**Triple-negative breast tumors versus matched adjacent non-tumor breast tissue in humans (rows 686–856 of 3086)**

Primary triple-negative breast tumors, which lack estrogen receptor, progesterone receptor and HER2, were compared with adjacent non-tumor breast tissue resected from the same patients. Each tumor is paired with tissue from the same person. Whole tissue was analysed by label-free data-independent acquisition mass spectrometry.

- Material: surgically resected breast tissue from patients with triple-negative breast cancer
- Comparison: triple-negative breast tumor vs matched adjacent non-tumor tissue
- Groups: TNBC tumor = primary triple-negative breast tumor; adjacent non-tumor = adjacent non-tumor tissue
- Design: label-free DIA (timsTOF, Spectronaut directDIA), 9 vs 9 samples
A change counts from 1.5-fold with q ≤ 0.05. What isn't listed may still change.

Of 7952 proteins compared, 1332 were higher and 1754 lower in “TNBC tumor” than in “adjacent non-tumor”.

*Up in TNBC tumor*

| gene name | protein | fold | replicates agreeing |
| --- | --- | --- | --- |
| GPX8 | Probable glutathione peroxidase 8 | 2.2x | 9/9 |
| PDLIM5 | PDZ and LIM domain protein 5 | 2.2x | 9/9 |
| CLPP | ATP-dependent Clp protease proteolytic subunit, mitochondrial | 2.2x | 8/9 |
| DGKQ | Diacylglycerol kinase theta | 2.2x | 9/9 |
| GARS1 | Glycine--tRNA ligase | 2.2x | 9/9 |
| NCBP1 | Nuclear cap-binding protein subunit 1 | 2.2x | 9/9 |
| GCHFR | GTP cyclohydrolase 1 feedback regulatory protein | 2.2x | 7/9 |
| SFRP2 | Secreted frizzled-related protein 2 | 2.2x | 8/9 |
| KDELR3 | ER lumen protein-retaining receptor 3 | 2.2x | 8/8 |
| SLC30A5 | Proton-coupled zinc antiporter SLC30A5 | 2.2x | 8/8 |
| TOP1 | DNA topoisomerase 1 | 2.2x | 9/9 |
| BAIAP2L1 | BAR/IMD domain-containing adapter protein 2-like 1 | 2.2x | 8/9 |
| SEC24A | Protein transport protein Sec24A | 2.2x | 9/9 |
| RBM47 | RNA-binding protein 47 | 2.2x | 7/7 |
| CDC123 | Translation initiation factor eIF2 assembly protein | 2.2x | 9/9 |
| EPPK1 | Epiplakin | 2.2x | 7/8 |
| C1GALT1 | Glycoprotein-N-acetylgalactosamine 3-beta-galactosyltransferase 1 | 2.2x | 6/6 |
| PSMG1 | Proteasome assembly chaperone 1 | 2.2x | 9/9 |
| NVL | Nuclear valosin-containing protein-like | 2.2x | 6/6 |
| STMN1 | Stathmin | 2.2x | 8/9 |
| CCNK | Cyclin-K | 2.2x | 7/7 |
| BRF1 | Transcription factor IIIB 90 kDa subunit | 2.2x | 4/4 |
| EIF4G1 | Eukaryotic translation initiation factor 4 gamma 1 | 2.2x | 9/9 |
| SPPL2A | Signal peptide peptidase-like 2A | 2.2x | 9/9 |
| QPCTL | Glutaminyl-peptide cyclotransferase-like protein | 2.2x | 8/8 |
| RCC1 | Regulator of chromosome condensation | 2.2x | 9/9 |
| EPN3 | Epsin-3 | 2.2x | 8/9 |
| EXOSC3 | Exosome complex component RRP40 | 2.2x | 6/6 |
| AIMP2 | Aminoacyl tRNA synthase complex-interacting multifunctional protein 2 | 2.2x | 9/9 |
| HIGD1A | HIG1 domain family member 1A, mitochondrial | 2.2x | 7/9 |
| ARMT1 | Damage-control phosphatase ARMT1 | 2.2x | 7/9 |
| LUC7L3 | Luc7-like protein 3 | 2.2x | 9/9 |
| MMGT1 | ER membrane protein complex subunit 5 | 2.2x | 9/9 |
| ENPP1 | Ectonucleotide pyrophosphatase/phosphodiesterase family member 1 | 2.2x | 9/9 |
| NUDT9 | ADP-ribose pyrophosphatase, mitochondrial | 2.2x | 8/9 |
| CHORDC1 | Cysteine and histidine-rich domain-containing protein 1 | 2.2x | 9/9 |
| HCFC2 | Host cell factor 2 | 2.2x | 5/7 |
| DENND1B | DENN domain-containing protein 1B | 2.2x | 6/6 |
| TMEM167A | Protein kish-A | 2.2x | 8/9 |
| ATOX1 | Copper transport protein ATOX1 | 2.2x | 9/9 |
| GAMT | Guanidinoacetate N-methyltransferase | 2.2x | 8/9 |
| THEM4 | Acyl-coenzyme A thioesterase THEM4 | 2.2x | 7/7 |
| EPN2 | Epsin-2 | 2.2x | 9/9 |
| SLIRP | SRA stem-loop-interacting RNA-binding protein, mitochondrial | 2.2x | 9/9 |
| CORO2A | Coronin-2A | 2.2x | 6/6 |
| TM9SF4 | Transmembrane 9 superfamily member 4 | 2.2x | 9/9 |
| PPP2R5C | Serine/threonine-protein phosphatase 2A 56 kDa regulatory subunit | 2.2x | 9/9 |
| BNIP2 | BCL2/adenovirus E1B 19 kDa protein-interacting protein 2 | 2.2x | 6/7 |
| STAT2 | Signal transducer and activator of transcription 2 | 2.2x | 9/9 |
| FBXL6 | F-box/LRR-repeat protein 6 | 2.2x | 4/4 |
| GAA | Lysosomal alpha-glucosidase | 2.2x | 9/9 |
| PKP3 | Plakophilin-3 | 2.1x | 8/9 |
| HSF1 | Heat shock factor protein 1 | 2.1x | 9/9 |
| DTX3L | E3 ubiquitin-protein ligase DTX3L | 2.1x | 8/9 |
| MARF1 | Meiosis regulator and mRNA stability factor 1 | 2.1x | 4/5 |
| B4GALT7 | Beta-1,4-galactosyltransferase 7 | 2.1x | 9/9 |
| COG2 | Conserved oligomeric Golgi complex subunit 2 | 2.1x | 9/9 |
| UBXN4 | UBX domain-containing protein 4 | 2.1x | 9/9 |
| MCCC2 | Methylcrotonoyl-CoA carboxylase beta chain, mitochondrial | 2.1x | 8/9 |
| PAPSS1 | Bifunctional 3'-phosphoadenosine 5'-phosphosulfate synthase 1 | 2.1x | 9/9 |
| PMVK | Phosphomevalonate kinase | 2.1x | 9/9 |
| FAP | Prolyl endopeptidase FAP | 2.1x | 9/9 |
| RPL31 | Large ribosomal subunit protein eL31 | 2.1x | 9/9 |
| RPS10-NUDT3 | Small ribosomal subunit protein eS10 | 2.1x | 9/9 |
| IGFBP7 | Insulin-like growth factor-binding protein 7 | 2.1x | 9/9 |
| TAX1BP3 | Tax1-binding protein 3 | 2.1x | 9/9 |
| HM13 | Signal peptide peptidase | 2.1x | 9/9 |
| MYO3B | Myosin-IIIb | 2.1x | 7/8 |
| CTPS1 | CTP synthase 1 | 2.1x | 9/9 |
| INTS5 | Integrator complex subunit 5 | 2.1x | 7/7 |
| THRAP3 | Thyroid hormone receptor-associated protein 3 | 2.1x | 9/9 |
| PRORP | Mitochondrial ribonuclease P catalytic subunit | 2.1x | 7/7 |
| D6R9P3 | Heterogeneous nuclear ribonucleoprotein A/B | 2.1x | 9/9 |
| OXNAD1 | Oxidoreductase NAD-binding domain-containing protein 1 | 2.1x | 9/9 |
| RPS5 | Small ribosomal subunit protein uS7 | 2.1x | 9/9 |
| ERGIC2 | Endoplasmic reticulum-Golgi intermediate compartment protein 2 | 2.1x | 7/7 |
| AEBP1 | Adipocyte enhancer-binding protein 1 | 2.1x | 7/9 |
| ATP6V0A2 | V-type proton ATPase 116 kDa subunit a 2 | 2.1x | 5/5 |
| RPL24 | Large ribosomal subunit protein eL24 | 2.1x | 9/9 |
| TSFM | Elongation factor Ts, mitochondrial | 2.1x | 9/9 |
| ACAA1 | 3-ketoacyl-CoA thiolase, peroxisomal | 2.1x | 9/9 |
| CALHM5 | Calcium homeostasis modulator protein 5 | 2.1x | 6/6 |
| NDRG3 | Protein NDRG3 | 2.1x | 9/9 |
| PRKDC | DNA-dependent protein kinase catalytic subunit | 2.1x | 9/9 |
| SNRPA1 | U2 small nuclear ribonucleoprotein A' | 2.1x | 9/9 |

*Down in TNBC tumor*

| id | protein | fold | replicates agreeing |
| --- | --- | --- | --- |
| A0A5C2GZS4 | IG c1188_light_IGKV3-20_IGKJ2 | 5.3x | 9/9 |
| A0A4P8J548 | IgG4_IGHV3-7 | 5.3x | 9/9 |
| FGG | Fibrinogen gamma chain | 5.3x | 9/9 |
| NOGOC | Reticulon | 5.3x | 9/9 |
| A0A5C2FXC1 | IGL c830_light_IGLV3-9_IGLJ2 | 5.3x | 7/7 |
| MRGPRF | Mas-related G-protein coupled receptor member F | 5.3x | 9/9 |
| SERPINA7 | Thyroxine-binding globulin | 5.3x | 9/9 |
| A0A5C2GFQ6 | IG c672_heavy_IGHV3-15_IGHD6-6_IGHJ4 | 5.3x | 9/9 |
| LAMA4 | Laminin subunit alpha-4 | 5.2x | 9/9 |
| A0A5C2FV19 | IGL c612_light_IGKV3-11_IGKJ4 | 5.2x | 9/9 |
| A0A5C2G978 | IGH + IGL c390_heavy_IGHV1-8_IGHD2-2_IGHJ5 | 5.2x | 9/9 |
| A0A5C2G5A9 | IGH c176_heavy__IGHV3-21_IGHD3-16_IGHJ5 | 5.2x | 5/5 |
| A0A5C2GXG0 | IG c1442_light_IGLV2-14_IGLJ3 | 5.2x | 8/8 |
| ALPL | Alkaline phosphatase, tissue-nonspecific isozyme | 5.2x | 9/9 |
| A0A5C2G278 | IGL c3269_light_IGLV7-46_IGLJ2 | 5.2x | 8/8 |
| A0A5C2GAQ0 | IGH + IGL c251_heavy_IGHV1-2_IGHD1-26_IGHJ1 | 5.2x | 9/9 |
| A0A5C2FWU1 | IGL c1501_light_IGKV3-11_IGKJ4 | 5.2x | 9/9 |
| A0A5C2GIX7 | IG c873_light_IGLV3-25_IGLJ1 | 5.2x | 4/4 |
| A0A7S5C3X5 | IGH c3743_heavy_IGHV4-31_IGHD1-14_IGHJ4 | 5.2x | 8/8 |
| A0A5C2G7X4 | IGL c3837_light_IGKV3-20_IGKJ1 | 5.2x | 9/9 |
| VNN2 | Pantetheine hydrolase VNN2 | 5.2x | 7/7 |
| PROZ | Vitamin K-dependent protein Z | 5.2x | 8/8 |
| A0A5C2GKH6 | IG c1226_heavy_IGHV3-53_IGHD5-12_IGHJ4 | 5.2x | 9/9 |
| A0A7S5EXZ6 | IGH c4052_heavy_IGHV3-23_IGHD1-26_IGHJ5 | 5.2x | 9/9 |
| CHL1 | Neural cell adhesion molecule L1-like protein | 5.2x | 7/7 |
| SHBG | Sex hormone-binding globulin | 5.2x | 9/9 |
| A0A5C2GJU5 | IG c1141_light_IGKV3-15_IGKJ1 | 5.2x | 9/9 |
| A0A5C2GTP5 | IG c1229_heavy_IGHV3-21_IGHD6-19_IGHJ6 | 5.2x | 9/9 |
| A0A7S5C336 | IGH c2465_heavy_IGHV3-7_IGHD1-26_IGHJ6 | 5.2x | 9/9 |
| A0A5C2FUM1 | IGL c708_light_IGKV3-15_IGKJ3 | 5.2x | 9/9 |
| A0A5C2G307 | IGL c733_light_IGKV3-15_IGKJ5 | 5.2x | 9/9 |
| A0A5C2GMH1 | IG c43_heavy_IGHV3-64_IGHD2-21_IGHJ4 | 5.2x | 9/9 |
| A0A5C2FZQ2 | IGL c2402_light_IGKV2-28_IGKJ4 | 5.2x | 9/9 |
| CPN1 | Carboxypeptidase N catalytic chain | 5.2x | 9/9 |
| AZGP1 | Zinc-alpha-2-glycoprotein | 5.2x | 9/9 |
| A0A5C2GRQ1 | IG c559_heavy_IGHV3-53_IGHD3-9_IGHJ2 | 5.2x | 9/9 |
| A0A5C2G801 | IGL c3877_light_IGKV1-12_IGKJ5 | 5.1x | 9/9 |
| A0A7S5C1S4 | IGH c2016_heavy_IGHV4-34_IGHD4-17_IGHJ4 | 5.1x | 7/7 |
| FGB | Fibrinogen beta chain | 5.1x | 9/9 |
| BEND3 | BEN domain-containing protein 3 | 5.1x | 2/2 |
| A0A5C2GJ73 | IG c165_light_IGKV4-1_IGKJ2 | 5.1x | 5/5 |
| A0A5C2G118 | IGL c2822_light_IGLV3-21_IGLJ2 | 5.1x | 8/8 |
| F10 | Coagulation factor X | 5.1x | 9/9 |
| A0A5C2G477 | IGL c3982_light_IGLV1-51_IGLJ2 | 5.1x | 9/9 |
| A0A5C2GE66 | IG c431_heavy_IGHV3-23_IGHD4-17_IGHJ5 | 5.1x | 7/7 |
| CNTN1 | Contactin-1 | 5.1x | 9/9 |
| A0A068LKQ2 | Ig heavy chain variable region | 5.1x | 9/9 |
| FCN3 | Ficolin-3 | 5.1x | 9/9 |
| A0A5C2G7M0 | IGL c2403_light_IGKV3-20_IGKJ1 | 5.1x | 9/9 |
| A0A5C2FVD8 | IGL c30_light_IGKV6-21_IGKJ1 | 5.1x | 9/9 |
| A0A5C2GC20 | IGH + IGL c632_heavy_IGHV3-23_IGHD6-19_IGHJ4 | 5.1x | 9/9 |
| B4DTN0 | Retinoblastoma-associated protein | 5.1x | 6/6 |
| CSF1 | Macrophage colony-stimulating factor 1 | 5.1x | 6/6 |
| TUBGCP6 | Gamma-tubulin complex component 6 | 5.1x | 3/3 |
| PDK4 | [Pyruvate dehydrogenase (acetyl-transferring)] kinase isozyme 4, mitochondrial | 5.1x | 9/9 |
| ORM2 | Alpha-1-acid glycoprotein 2 | 5.1x | 9/9 |
| A0A5C2G0C7 | IGL c2435_light_IGKV3-20_IGKJ1 | 5x | 9/9 |
| A0A7S5BY02 | IGH c548_heavy_IGHV3-11_IGHD6-13_IGHJ5 | 5x | 9/9 |
| ACON | Aconitate hydratase, mitochondrial | 5x | 3/3 |
| A0A5C2G719 | IGL c234_light_IGKV3D-20_IGKJ1 | 5x | 9/9 |
| A0A5C2G1P1 | IGL c1387_light_IGKV4-1_IGKJ4 | 5x | 9/9 |
| A0A5C2GES2 | IGH c541_heavy__IGHV3-21_IGHD2-8_IGHJ4 | 5x | 9/9 |
| A0A7S5C3H4 | IGH c3523_heavy_IGHV3-74_IGHD3-16_IGHJ4 | 5x | 9/9 |
| A0A5C2GQ29 | IG c1318_heavy_IGHV6-1_IGHD4-23_IGHJ2 | 5x | 8/8 |
| A0A5C2GJR4 | IG c548_heavy_IGHV3-53_IGHD5-12_IGHJ4 | 5x | 9/9 |
| DBH | Dopamine beta-hydroxylase | 5x | 6/6 |
| A0A7S5C362 | IGH c3266_heavy_IGHV5-51_IGHD3-10_IGHJ3 | 5x | 9/9 |
| A0A5C2G5Y6 | IGH c369_heavy__IGHV4-39_IGHD1-7_IGHJ4 | 5x | 9/9 |
| CD5L | CD5 antigen-like | 5x | 9/9 |
| A0A5C2FW83 | IGL c1199_light_IGKV3-15_IGKJ1 | 5x | 9/9 |
| A0A5C2GJM6 | IG c650_light_IGKV4-1_IGKJ1 | 5x | 9/9 |
| A0A7S5BXA5 | IGH c73_heavy_IGHV3-53_IGHD3-22_IGHJ3 | 5x | 9/9 |
| APOA2 | Apolipoprotein A-II | 5x | 9/9 |
| A0A5C2GK71 | IG c846_heavy_IGHV3-33_IGHD3-22_IGHJ4 | 5x | 3/3 |
| CAT | Catalase | 4.9x | 9/9 |
| A0A5C2FX55 | IGL c1432_light_IGKV1D-39_IGKJ4 | 4.9x | 9/9 |
| A0A7S5C0D4 | IGH c186_heavy_IGHV5-51_IGHD4-17_IGHJ4 | 4.9x | 8/8 |
| A0A5C2GJR1 | IG c545_light_IGKV1-9_IGKJ5 | 4.9x | 9/9 |
| A0A5C2GCV9 | IGL c561_light_IGLV1-44_IGLJ3 | 4.9x | 9/9 |
| A0A5C2GEW9 | IG c1133_heavy_IGHV3-33_IGHD3-3_IGHJ6 | 4.9x | 9/9 |
| A0A5C2GNK5 | IG c806_light_IGKV4-1_IGKJ1 | 4.9x | 9/9 |
| GPLD1 | Phosphatidylinositol-glycan-specific phospholipase D | 4.9x | 9/9 |
| A0A5C2FU07 | IGL c468_light_IGKV1D-39_IGKJ4 | 4.9x | 9/9 |
| A0A7S5BZH0 | IGH c1211_heavy_IGHV3-15_IGHD3-22_IGHJ4 | 4.9x | 9/9 |
| A0A5C2GKI7 | IG c842_light_IGKV1-5_IGKJ3 | 4.9x | 9/9 |
| HSPB2 | Heat shock protein beta-2 | 4.9x | 2/2 |